LYN (Tyrosine-protein kinase Lyn), Homo sapiens (entries 1 to 289 of 867)

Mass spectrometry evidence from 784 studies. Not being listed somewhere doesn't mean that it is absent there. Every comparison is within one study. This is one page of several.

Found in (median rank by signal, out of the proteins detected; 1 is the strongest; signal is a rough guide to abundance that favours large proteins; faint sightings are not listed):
- HEL cells | no. 310 of 5500 (1 study)
- chronic lymphocytic leukemia cells | no. 290 of 3800 (3 studies, 230 to 500)
- blood platelets | no. 270 of 2600 (4 studies, 220 to 350)
- KM12SM cells | no. 440 of 6700 (1 study)
- intermediate monocytes | no. 380 of 4100 (1 study)
- KG-1 cells | no. 470 of 6000 (1 study)
- monocytes | no. 340 of 2800 (3 studies, 290 to 740)
- KM12C cells | no. 550 of 6800 (1 study)
- skin mast cells | no. 370 of 2900 (1 study)
- neutrophils | no. 380 of 3100 (4 studies, 260 to 960)
- adipose tissue mast cells | no. 390 of 3000 (1 study)
- B cells | no. 380 of 2900 (3 studies, 270 to 490)
- platelets | no. 420 of 3100 (7 studies, 190 to 590)
- blood neutrophils | no. 470 of 3800 (9 studies, middle half 440 to 550)
- small airway | no. 400 of 2600 (1 study)
- iPSC-derived microglia | no. 540 of 4800 (4 studies, 410 to 1200)
- monocytes (Homo sapiens with Zika virus) | no. 440 of 2800 (1 study)
- peripheral blood AML blasts | no. 660 of 5500 (1 study)
- naive B cells | no. 520 of 3300 (2 studies, 420 to 630)
- peripheral blood mononuclear cells | no. 700 of 5900 (5 studies, 390 to 1600)
- macrophages | no. 550 of 3600 (2 studies, 350 to 750)
- H460 cells | no. 740 of 6500 (1 study)
- SK-N-BE(2) cells (Homo sapiens with Human alphaherpesvirus 3) | no. 730 of 5600 (1 study)
- H441 cells | no. 910 of 7600 (3 studies, 770 to 1700)
- monocyte-derived macrophages | no. 670 of 3900 (10 studies, middle half 440 to 980)
- OPM-2 cells | no. 970 of 8100 (1 study)
- circulating osteoprogenitor cells | no. 590 of 2900 (1 study)
- KG-1a cells | no. 860 of 6000 (1 study)
- EBC-1 cells | no. 950 of 7100 (1 study)
- tumor-associated macrophages | no. 770 of 4700 (2 studies, 220 to 1300)
- KMS-34 cells | no. 780 of 4700 (1 study)
- KBM-7 cells | no. 1000 of 7500 (1 study)
- SK-N-BE(2)-C cells | no. 790 of 4700 (1 study)
- peripheral blood leukemia cells | no. 870 of 5600 (3 studies, 770 to 980)
- iPSC-derived macrophages | no. 800 of 4500 (4 studies, 420 to 2200)
- NUGC-4 cells | no. 580 of 2300 (1 study)
- MOLM-13 cells | no. 840 of 4800 (4 studies, 810 to 1500)
- OCI-AML5 cells | no. 930 of 5900 (1 study)
- UT-7 cells | no. 930 of 5900 (1 study)
- THP-1 cells (Homo sapiens with Mycobacterium marinum) | no. 680 of 3100 (1 study)
- iPSC-derived midbrain progenitor cells | no. 1000 of 6700 (1 study)
- SK-N-BE(2) cells | no. 1000 of 6600 (2 studies, 580 to 1500)
- metastatic pancreatic ductal adenocarcinoma tumor | no. 1100 of 7000 (1 study)
- LP-1 cells | no. 1200 of 8100 (1 study)
- ME-1 cells | no. 990 of 5800 (1 study)
- pleura | no. 990 of 5500 (1 study)
- occipital artery | no. 900 of 4200 (1 study)
- temporal lobe | no. 860 of 3800 (1 study)
- gingival crevicular fluid (Homo sapiens with microbial community) | no. 700 of 2500 (1 study)
- mature monocyte-derived dendritic cells (Homo sapiens with human herpesvirus 2) | no. 880 of 3800 (1 study)
- THP-1 cells (Homo sapiens with Semliki Forest virus) | no. 1000 of 4900 (1 study)
- intestinal epithelial cell monolayers | no. 1100 of 5500 (1 study)
- KYSE-270 cells | no. 1300 of 8300 (1 study)
- intervertebral disc (Homo sapiens with Mycobacterium tuberculosis) | no. 540 of 1400 (1 study)
- SCaBER cells | no. 1100 of 5400 (1 study)
- skin-derived mast cells | no. 940 of 4100 (1 study)
- BE(2)-C cells | no. 1100 of 5400 (2 studies)
- MEL202 R625G-DEG cells | no. 1400 of 7900 (1 study)
- enteroids | no. 1200 of 6300 (1 study)
- SU.86.86 cells | no. 1400 of 7900 (1 study)
- THP-1 macrophages | no. 1100 of 4800 (8 studies, middle half 910 to 1300)
- SET-2 cells | no. 1200 of 5900 (1 study)
- parietal cortex | no. 940 of 3700 (1 study)
- DLD-1 cells | no. 1300 of 6600 (5 studies, 760 to 3100)
- ileum | no. 930 of 3500 (1 study)
- THP-1 macrophages (Homo sapiens with Vaccinia virus) | no. 1300 of 7200 (1 study)
- CD34+ hematopoietic stem/progenitor cells | no. 1300 of 7000 (1 study)
- thrombus | no. 670 of 1800 (2 studies, 620 to 720)
- MEG-01 cells | no. 1400 of 7300 (2 studies, 1300 to 1500)
- HEL92.1.7 cells | no. 1200 of 5800 (1 study)
- NCI-H1568 cells | no. 1400 of 7200 (1 study)
- hippocampal graft (Homo sapiens with Mus musculus) | no. 1400 of 7600 (1 study)
- colon organoids | no. 1400 of 7500 (1 study)
- RS4;11 cells | no. 1300 of 5800 (1 study)
- SW1463 cells | no. 1500 of 8600 (1 study)
- HMy2.C1R cells | no. 1500 of 7700 (1 study)
- AML blasts | no. 1300 of 5800 (2 studies, 760 to 1800)
- JJN-3 cells | no. 1500 of 8400 (1 study)
- NCI-H660 cells | no. 1600 of 9500 (1 study)
- ML-2 cells | no. 1300 of 5800 (1 study)
- cervical squamous cell carcinoma cells | no. 1400 of 6300 (1 study)
- OCI-Ly1 cells | no. 1500 of 7900 (1 study)
- nasal mucosa | no. 1100 of 4000 (1 study)
- THP-1 cells | no. 1200 of 4400 (18 studies, middle half 980 to 2100)
- EOL-1 cells | no. 1300 of 5900 (1 study)
- RC-K8 cells | no. 1600 of 7800 (1 study)
- acute myeloid leukemia cells | no. 1200 of 4300 (1 study)
- HCT-15 cells | no. 1300 of 5900 (2 studies, 220 to 2500)
- mobilized peripheral blood CD34+ cells | no. 1600 of 8300 (1 study)
- OCI-AML3 cells | no. 1200 of 4300 (3 studies, 880 to 2300)
- NCI-H929 cells | no. 1700 of 8500 (1 study)
- MM6 cells | no. 1400 of 5900 (1 study)
- nasal epithelium ALI culture (Homo sapiens with Severe acute respiratory syndrome coronavirus 2) | no. 1200 of 4300 (1 study)
- SH-SY5Y cells | no. 1600 of 7500 (12 studies, middle half 880 to 2400)
- endothelial cells | no. 1200 of 4300 (1 study)
- cerebellum | no. 1200 of 3700 (5 studies, 790 to 1500)
- SKM-1 cells | no. 1500 of 6000 (1 study)
- OECM-1 cells | no. 1500 of 6700 (1 study)
- iPSC-derived neural stem cells | no. 730 of 1500 (1 study)
- neuroblastoma cells | no. 1200 of 3800 (1 study)
- microglia | no. 1600 of 7200 (1 study)
- nasal epithelium ALI culture | no. 1300 of 4300 (1 study)
- monocyte-derived mature dendritic cells (Homo sapiens with Human alphaherpesvirus 2) | no. 1200 of 3900 (1 study)
- spleen | no. 1100 of 3200 (1 study)
- colon goblet cells | no. 1600 of 6800 (1 study)
- U1 cells (Homo sapiens with Human immunodeficiency virus 1) | no. 1600 of 6400 (1 study)
- CD34+ bone marrow cells | no. 1300 of 4100 (1 study)
- Mono-Mac-6 cells | no. 1500 of 6000 (1 study)
- honeycomb cyst airway | no. 1200 of 3500 (1 study)
- KM12 cells | no. 1500 of 5500 (2 studies, 820 to 2200)
- monocyte-derived mature dendritic cells | no. 1300 of 3900 (1 study)
- 3D bone model | no. 1200 of 3300 (1 study)
- pelvis | no. 1500 of 5400 (1 study)
- epithelium overlying fibroblastic foci | no. 1000 of 2500 (1 study)
- peripheral blood leukocytes | no. 1300 of 4100 (1 study)
- vertebra bone marrow | no. 1500 of 5400 (1 study)
- blood serum | no. 770 of 1300 (1 study)
- synovial membrane | no. 1800 of 7000 (1 study)
- MV4-11 cells | no. 1700 of 6300 (6 studies, 1100 to 3000)
- mature monocyte-derived dendritic cells | no. 1300 of 3800 (1 study)
- liver metastasis | no. 1800 of 7000 (1 study)
- meninges | no. 1200 of 3100 (1 study)
- SNU-C5 cells (Homo sapiens with Escherichia coli) | no. 2000 of 9100 (1 study)
- lung endothelial cells | no. 2000 of 8500 (1 study)
- SIG-M5 cells | no. 1600 of 5800 (1 study)
- patient-derived tumoroids | no. 1800 of 6600 (1 study)
- mature monocyte-derived dendritic cells (Homo sapiens with human herpesvirus 1) | no. 1300 of 3800 (1 study)
- uterine fluid | no. 1100 of 2400 (1 study)
- AML cells | no. 1700 of 5800 (4 studies, 1100 to 2300)
- BT-549 cells | no. 1900 of 7200 (2 studies, 1500 to 2300)
- bile duct | no. 1500 of 4600 (1 study)
- tonsil | no. 1300 of 3600 (2 studies, 1300 to 1400)
- iPSC-derived neural stem cells (Homo sapiens with Dengue virus) | no. 870 of 1500 (1 study)
- SEM cells | no. 2000 of 8100 (1 study)
- SNU-C5 cells | no. 2000 of 8000 (1 study)
- NB4 cells | no. 1600 of 4900 (2 studies, 1000 to 2200)
- low-grade serous ovarian cancer cells | no. 1300 of 3400 (1 study)
- occipital cortex | no. 1400 of 3800 (1 study)
- liver endothelial cells | no. 2100 of 8400 (1 study)
- OCI-AML2 cells | no. 1500 of 4400 (2 studies, 1500 to 1600)
- low-density neutrophils | no. 1300 of 3200 (1 study)
- SW620 cells | no. 1900 of 6800 (3 studies, 1700 to 3700)
- appendix | no. 1000 of 2000 (1 study)
- cerebellar cortex | no. 900 of 1500 (1 study)
- MCF10A cells | no. 2000 of 7200 (5 studies, 1300 to 3400)
- leukemic stem/progenitor cells | no. 2100 of 7800 (1 study)
- KM12L4a cells | no. 1800 of 5600 (1 study)
- pelvis bone marrow | no. 1800 of 5500 (1 study)
- monocyte-derived dendritic cells | no. 1100 of 2100 (1 study)
- OVCAR-8 cells | no. 1800 of 6000 (1 study)
- esophagus | no. 1800 of 5800 (3 studies, 630 to 3500)
- jejunal mucosa | no. 1900 of 6400 (1 study)
- IMR-90 cells | no. 2100 of 7500 (1 study)
- placenta | no. 1200 of 2500 (1 study)
- placenta barrier model | no. 2000 of 7000 (1 study)
- embryonic stem cells | no. 2000 of 6900 (5 studies, 1700 to 3500)
- HAP1 cells | no. 2000 of 7100 (8 studies, middle half 1300 to 2700)
- dermal lymphatic endothelial cells | no. 1600 of 4600 (1 study)
- tear fluid | no. 1300 of 3100 (4 studies, 970 to 2200)
- jejunal enteroids | no. 2000 of 6700 (1 study)
- MDA-MB-435 cells | no. 1100 of 2000 (1 study)
- kidney endothelial cells | no. 2300 of 8500 (1 study)
- pheochromocytoma cells | no. 1500 of 3600 (1 study)
- A-498 cells | no. 2100 of 7400 (1 study)
- dermal microvascular endothelial cells | no. 2000 of 6500 (1 study)
- fibroblasts (Homo sapiens with human cytomegalovirus) | no. 2000 of 6600 (1 study)
- colorectal tumor | no. 1900 of 6100 (3 studies, 1400 to 2300)
- placental villi (Homo sapiens with Zika virus) | no. 1400 of 3200 (1 study)
- iPSC-derived cardiomyocytes | no. 2000 of 6700 (2 studies, 1500 to 2600)
- LS1034 cells | no. 2200 of 7900 (1 study)
- A549 cells (Homo sapiens with Influenza A virus) | no. 2300 of 8800 (2 studies, 1300 to 3300)
- articular chondrocytes | no. 2100 of 7200 (1 study)
- bronchoalveolar lavage fluid | no. 1100 of 2000 (3 studies, 840 to 1100)
- medulla oblongata | no. 1300 of 2900 (1 study)
- gastric cancer cell lines | no. 2200 of 7500 (1 study)
- OV231 cells | no. 2100 of 7200 (1 study)
- A549 cells (Homo sapiens with Simian adenovirus Y25 with Severe acute respiratory syndrome coronavirus 2) | no. 2000 of 6400 (1 study)
- Burkitt lymphoma tumor | no. 1800 of 4900 (1 study)
- mural thrombus | no. 1100 of 1700 (1 study)
- air-liquid interface bronchial epithelial cultures (Homo sapiens with Rhinovirus C) | no. 1100 of 1900 (1 study)
- lung tumor | no. 1800 of 4700 (5 studies, 1200 to 4700)
- urothelial tumor cells | no. 1600 of 3700 (1 study)
- vertebra | no. 1900 of 5700 (1 study)
- melanoma | no. 2000 of 6100 (2 studies, 1300 to 2700)
- JeKo-1 cells | no. 1900 of 5500 (1 study)
- skull | no. 1700 of 4200 (2 studies, 1100 to 2300)
- CHLA-266 cells | no. 1300 of 2700 (1 study)
- pancreatic cancer cells | no. 2000 of 5900 (2 studies, 1600 to 2300)
- U937 cells | no. 1900 of 5400 (6 studies, 1400 to 2900)
- placental villi | no. 1500 of 3200 (1 study)
- urothelial tumoroids | no. 1600 of 3800 (1 study)
- paraganglioma | no. 1500 of 3500 (1 study)
- blood | no. 1500 of 3400 (1 study)
- chorionic villi | no. 1000 of 1500 (1 study)
- ABC-1 cells | no. 1500 of 3300 (1 study)
- thyroid gland | no. 1700 of 4100 (2 studies, 1100 to 2300)
- A549 cells (Homo sapiens with Human adenovirus C serotype 5) | no. 2000 of 5600 (1 study)
- ovarian tumor | no. 2300 of 7300 (3 studies, 1900 to 3000)
- fibroblastic foci | no. 1400 of 2700 (1 study)
- monocyte-derived mature dendritic cells (Homo sapiens with Human alphaherpesvirus 1) | no. 1700 of 3900 (1 study)
- temporal artery | no. 1700 of 4200 (1 study)
- COR-L24 cells | no. 2500 of 8500 (1 study)
- hTERT RPE-1 cells | no. 2400 of 7800 (2 studies, 910 to 3900)
- pancreatic stroma | no. 2000 of 5300 (1 study)
- H1944 cells | no. 1400 of 2700 (1 study)
- VCaP cells | no. 2300 of 7100 (1 study)
- white matter | no. 1800 of 4100 (2 studies, 380 to 3200)
- trophoblast stem cells | no. 2000 of 5200 (2 studies, 2000 to 2100)
- N/TERT-1 keratinocytes | no. 2300 of 6900 (1 study)
- exocrine pancreas parenchyma | no. 2100 of 5900 (1 study)
- colorectal cancer organoids | no. 2200 of 6200 (3 studies, 1800 to 3600)
- renal proximal tubular epithelial cells | no. 2400 of 7500 (1 study)
- HT-29 cells | no. 2600 of 8300 (2 studies, 1800 to 3300)
- JHOC-5 cells | no. 2300 of 6900 (2 studies, 2300 to 2400)
- PL-21 cells | no. 2100 of 5700 (1 study)
- OE19 cells | no. 1600 of 3200 (1 study)
- transplanted colon organoids | no. 1900 of 4700 (1 study)
- H226 cells | no. 1600 of 3100 (1 study)
- LS174T cells | no. 2200 of 6000 (1 study)
- BJ-5ta cells | no. 2300 of 6400 (1 study)
- aortic endothelial cells | no. 2700 of 8600 (1 study)
- coronary artery smooth muscle cells | no. 1800 of 4000 (1 study)
- head and neck squamous cell carcinoma tumor | no. 2700 of 9200 (1 study)
- HFFF2 cells (Homo sapiens with Human betaherpesvirus 5) | no. 2400 of 6800 (1 study)
- fibroblasts (Homo sapiens with Human betaherpesvirus 5) | no. 2400 of 6900 (1 study)
- A549 cells (Homo sapiens with Severe acute respiratory syndrome coronavirus 2) | no. 2200 of 6000 (2 studies, 2200 to 2300)
- Ramos cells | no. 2300 of 6600 (3 studies, 2000 to 2900)
- brain endothelial cells | no. 2700 of 8500 (1 study)
- ARPE-19 cells | no. 2300 of 6600 (2 studies, 1500 to 3200)
- DU145 cells | no. 2300 of 6200 (2 studies, 1900 to 2700)
- lung | no. 1700 of 3400 (7 studies, 1100 to 3400)
- HL-60 cells | no. 2200 of 5500 (4 studies, 1100 to 2700)
- prefrontal cortex | no. 2700 of 8500 (1 study)
- urothelial cells | no. 2500 of 7500 (1 study)
- renal proximal tubular epithelial cells (Homo sapiens with BK polyomavirus) | no. 2500 of 7500 (1 study)
- jejunal enterocytes | no. 2300 of 6200 (1 study)
- proximal tubular epithelial cells | no. 2400 of 6400 (1 study)
- oral squamous cell carcinoma | no. 2000 of 4600 (1 study)
- adrenal gland | no. 2400 of 6300 (3 studies, 1400 to 4000)
- K562 cells | no. 2300 of 6100 (19 studies, middle half 1800 to 2800)
- A2780 cells | no. 2400 of 6300 (2 studies, 2300 to 2500)
- olfactory mucosa | no. 1700 of 3300 (1 study)
- limbal epithelial stem cells | no. 1900 of 4100 (1 study)
- MIA PaCa-2 cells | no. 2300 of 6100 (5 studies, 1600 to 3500)
- craniopharyngioma | no. 1800 of 3600 (1 study)
- testis | no. 1300 of 2000 (1 study)
- thoracic aorta | no. 2500 of 6800 (1 study)
- skin | no. 2100 of 5000 (4 studies, 1500 to 2800)
- MKN45 cells | no. 1500 of 2400 (1 study)
- A431 cells | no. 2700 of 7900 (3 studies, 1400 to 2900)
- colon | no. 2000 of 4400 (6 studies, 690 to 2900)
- urothelial cells (Homo sapiens with BK polyomavirus) | no. 2600 of 7500 (1 study)
- MDA-MB-231-LM2 cells | no. 2300 of 5600 (1 study)
- colon mucosa | no. 2000 of 4200 (1 study)
- bone marrow leukemic blasts | no. 1400 of 2200 (1 study)
- LPS141 cells | no. 2500 of 6600 (1 study)
- glioblastoma | no. 2800 of 8300 (2 studies, 2300 to 3300)
- bone marrow | no. 1900 of 3800 (2 studies, 1200 to 2700)
- HSC-6 cells | no. 1800 of 3200 (1 study)
- liver | no. 2200 of 5000 (12 studies, middle half 1900 to 2700)
- LS180 cells | no. 3200 of 11000 (1 study)
- cardiac endothelial cells | no. 2900 of 8400 (1 study)
- trophectoderm-like cells | no. 2900 of 8600 (1 study)
- RKO cells | no. 2400 of 5900 (7 studies, 1200 to 3700)
- pancreas | no. 2500 of 6200 (3 studies, 1900 to 3100)
- T cells | no. 1700 of 3000 (2 studies, 1400 to 2100)
- kidney | no. 2100 of 4600 (2 studies, 1300 to 3000)
- retinal pigment epithelium | no. 2700 of 7100 (1 study)
- HCT116 cells | no. 2500 of 6000 (24 studies, middle half 2200 to 2700)
- MelJuSo cells | no. 2600 of 6700 (1 study)
- liver sinusoidal endothelial cells | no. 2600 of 6800 (1 study)
- GP2d cells | no. 2500 of 6200 (1 study)
- HepaRG cells | no. 1500 of 2200 (1 study)
- Kasumi-1 cells | no. 2100 of 4200 (3 studies, 1200 to 2500)
- MM.1S cells | no. 2500 of 5900 (7 studies, 1100 to 3000)
- QBI-293 cells | no. 2700 of 7000 (1 study)
- embryoid bodies | no. 2800 of 7200 (1 study)
- blood outgrowth endothelial cells | no. 3000 of 8300 (1 study)
- HFE145 cells | no. 1600 of 2400 (1 study)
- Panc 10.05 cells | no. 2400 of 5500 (1 study)
- HCCLM3 cells | no. 2500 of 5800 (1 study)
- internal thoracic artery endothelial cells | no. 1800 of 3000 (1 study)
- tumor | no. 2600 of 6200 (1 study)
- pancreatic tumor | no. 3000 of 8200 (2 studies, 2000 to 4100)
- colon cancer cells | no. 2600 of 6100 (1 study)
- PLB-985 cells | no. 2600 of 5900 (1 study)
- HLE-B3 cells | no. 2300 of 4600 (1 study)
- pericytes | no. 2700 of 6500 (1 study)
- HEK293 cells | no. 2800 of 7100 (28 studies, middle half 2200 to 3300)